# Pleurotus ostreatus PLEOSDRAFT_1038450, Cytochrome c oxidase assembly factor 3 [A0A067NRK6]

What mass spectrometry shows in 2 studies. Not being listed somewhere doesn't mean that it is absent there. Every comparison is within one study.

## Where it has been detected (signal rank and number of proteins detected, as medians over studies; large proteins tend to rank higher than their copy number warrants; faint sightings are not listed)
* cultured cells  rank 1500 of 3900 (1 study)

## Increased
* xylose only vs glucose only as carbon source, in Pleurotus ostreatus mycelium grown in submerged culture: 2.1x (n=2)
* 70% glucose/30% xylose vs glucose only as carbon source, in Pleurotus ostreatus mycelium grown in submerged culture: 1.5x (n=2)
* 30% glucose/70% xylose vs glucose only as carbon source, in Pleurotus ostreatus mycelium grown in submerged culture: 1.6x (n=2)